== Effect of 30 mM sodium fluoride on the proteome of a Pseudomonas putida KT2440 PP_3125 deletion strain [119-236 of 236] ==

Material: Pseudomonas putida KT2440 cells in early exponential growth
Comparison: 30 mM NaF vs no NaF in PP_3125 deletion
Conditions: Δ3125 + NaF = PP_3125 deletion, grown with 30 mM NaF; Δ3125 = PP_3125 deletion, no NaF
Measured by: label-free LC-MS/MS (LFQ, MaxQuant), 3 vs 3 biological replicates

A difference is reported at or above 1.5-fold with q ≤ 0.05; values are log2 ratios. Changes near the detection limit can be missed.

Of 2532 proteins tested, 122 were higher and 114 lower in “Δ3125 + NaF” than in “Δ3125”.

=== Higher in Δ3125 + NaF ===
symbol	description	log2_fold_change
PP_2370	DUF934 domain-containing protein	+1.1
aroF-I	Phospho-2-dehydro-3-deoxyheptonate aldolase	+1.1
PP_0333	Zn_protease domain-containing protein	+1.1
PP_2921	AHS1 domain-containing protein	+1.1
PP_2275	Uncharacterized protein	+1.1
PP_3100	Type VI secretion protein	+1.1
cysD	Sulfate adenylyltransferase subunit 2	+1.1
PP_2950	Nuclear transport factor 2 family protein	+1.1
PP_3693	Putative Transcriptional regulator MvaT, P16 subunit	+1.0
PP_4588	Putative oxidoreductase (Nitroreductase family)	+1.0
PP_3662	AMP nucleosidase	+1.0
PP_3534	Transcriptional regulator, LysR family	+1.0
yghU	GSH-dependent disulfide bond oxidoreductase	+1.0
PP_4200	PBPb domain-containing protein	+1.0
ppiC-II	Peptidyl-prolyl cis-trans isomerase C (Rotamase C)	+1.0
hinT	Aminoacyl-adenylate hydrolase/purine nucleoside phosphoramidase	+1.0
bolA	DNA-binding transcriptional dual regulator	+1.0
tpx	Thiol peroxidase	+1.0
dkgB	2,5-diketo-D-gluconate reductase	+1.0
PP_4770	DUF2076 domain-containing protein	+1.0
PP_1389	Oxaloacetate decarboxylase	+1.0
PP_3093	Type VI secretion system baseplate subunit TssK	+1.0
PP_2947	Putative Transcriptional regulator MvaT, P16 subunit	+1.0
PP_2461	Uncharacterized protein	+0.9
PP_4573	ATPase, AAA family	+0.9
puuD	Uricase/urate oxidase	+0.9
tas	Putative NAD(P)-linked reductase	+0.9
PP_2181	Transcriptional regulator, Cro/CI family	+0.9
thrC	Threonine synthase	+0.9
PP_4937	Toluene tolerance protein	+0.9
pdxJ	Pyridoxine 5'-phosphate synthase	+0.9
amn	AMP nucleosidase	+0.9
PP_0574	DNA-binding response regulator, LuxR family	+0.9
PP_0750	Aminopeptidase	+0.9
nikA	Nickel ABC transporter periplasmic binding protein	+0.9
PP_5477	Uncharacterized protein	+0.9
prc	Tail-specific protease prc	+0.9
PP_1310	Hydrolase_4 domain-containing protein	+0.9
mvaB	Hydroxymethylglutaryl-CoA lyase	+0.8
asd	Aspartate-semialdehyde dehydrogenase	+0.8
trxA	Thioredoxin	+0.8
clpV	Protein ClpV1	+0.8
moaC	Cyclic pyranopterin monophosphate synthase	+0.8
PP_5488	Uncharacterized protein	+0.8
PP_3406	Acetyltransferase, GNAT family	+0.8
PP_1518	DUF4197 domain-containing protein	+0.8
PP_0129	GGDEF domain protein	+0.8
PP_0596	Omega-amino acid--pyruvate aminotransferase	+0.8
PP_1143	3-hydroxyisobutyrate dehydrogenase family protein	+0.8
PP_1633	Quorum-sensing-regulated virulence factor	+0.8
hpf	Ribosome hibernation promoting factor	+0.8
ppk	Polyphosphate kinase	+0.7
fnrA	DNA-binding transcriptional dual regulator	+0.7
tolC	Agglutination protein	+0.7
rpoS	RNA polymerase sigma factor RpoS	+0.7
PP_3775	Putative sarcosine oxidase	+0.7
ihfB	Integration host factor subunit beta	+0.7
moaE	Molybdopterin synthase catalytic subunit	+0.7
amaC	Aminotransferase	+0.7
PP_3443	Putative glyceraldehyde-3-phosphate dehydrogenase	+0.7
tal	Transaldolase	+0.7
PP_4513	Selenoprotein	+0.6
edd	Phosphogluconate dehydratase	+0.6

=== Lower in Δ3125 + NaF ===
gene_name	protein_name	log2_fold_change
PP_4173	Histidine kinase	-0.9
tsaD	tRNA N6-adenosine threonylcarbamoyltransferase	-0.9
yhiN	Putative oxidoreductase with FAD/NAD(P)-binding domain	-0.9
PP_0412	Polyamine ABC transporter, periplasmic polyamine-binding protein	-0.9
PP_3392	Gamma carbonic anhydrase family protein	-0.9
flgH	Flagellar L-ring protein	-0.9
PP_5392	Beta-propeller fold lactonase family protein	-0.9
purD	Phosphoribosylamine--glycine ligase	-0.9
PP_3136	Serine acetyltransferase	-0.9
PP_2007	p-47-related protein	-0.9
suhB	Inositol-1-monophosphatase	-0.9
glaH	Glutarate 2-hydroxylase	-0.8
PP_5643	Uncharacterized protein	-0.8
lhgO	L-2-hydroxyglutarate oxidase	-0.8
cbcX	Choline / betaine / carnitine ABC transporter-substrate binding protein	-0.8
ydcP	Putative peptidase	-0.8
metN1	Methionine import ATP-binding protein MetN 1	-0.8
PP_3593	Amino acid ABC transporter, periplasmic binding protein	-0.8
PP_0546	Sigma-54 dependent transcriptional regulator	-0.8
rplC	Large ribosomal subunit protein uL3	-0.8
dcd	dCTP deaminase	-0.8
atpC	ATP synthase epsilon chain	-0.8
mnmC	tRNA 5-methylaminomethyl-2-thiouridine biosynthesis bifunctional protein MnmC	-0.8
PP_0747	Hypoxanthine-guanine phosphoribosyltransferase	-0.8
PP_0708	Putative Betaine-aldehyde dehydrogenase	-0.8
yhdW	Putative amino-acid ABC transporter-binding protein YhdW	-0.8
hyuC	N-carbamoyl-beta-alanine amidohydrolase/allantoine amidohydrolase 2	-0.8
dadA2	D-amino acid dehydrogenase 2	-0.8
atpA	ATP synthase subunit alpha	-0.8
cycH	Cytochrome c-type biogenesis protein	-0.8
pvdA	L-ornithine 5-monooxygenase	-0.8
folD2	Bifunctional protein FolD 2	-0.8
PP_1121	OmpA family protein	-0.7
trhO	tRNA uridine(34) hydroxylase	-0.7
pydX	NADP-dependent dihydropyrimidine dehydrogenase subunit	-0.7
PP_4379	Beta-ketoacyl-acyl-carrier-protein synthase I	-0.7
prs	Ribose-phosphate pyrophosphokinase	-0.7
PP_1786	Putative Glycosyl transferase	-0.7
rplU	Large ribosomal subunit protein bL21	-0.7
trkA	Trk system potassium uptake protein TrkA	-0.7
paaI	Hydroxyphenylacetyl-CoA thioesterase	-0.7
katA	Catalase	-0.7
pyrH	Uridylate kinase	-0.7
bkdAA	2-oxoisovalerate dehydrogenase subunit alpha	-0.7
atpD	ATP synthase subunit beta	-0.7
PP_0748	DUF6016 domain-containing protein	-0.7
tolR	Tol-Pal system protein TolR	-0.7
PP_4867	Branched-chain amino acid ABC transporter, periplasmic amino acid-binding protein (BraC-like)	-0.7
prfC	Peptide chain release factor 3	-0.7
betX	Choline / betaine / carnitine ABC transporter-substrate binding protein BetX	-0.6
queA	S-adenosylmethionine:tRNA ribosyltransferase-isomerase	-0.6
carB	Carbamoyl phosphate synthase large chain	-0.6
der	GTPase Der	-0.6
fabG	3-oxoacyl-[acyl-carrier-protein] reductase	-0.6
PP_4178	Dienelactone hydrolase family protein	-0.6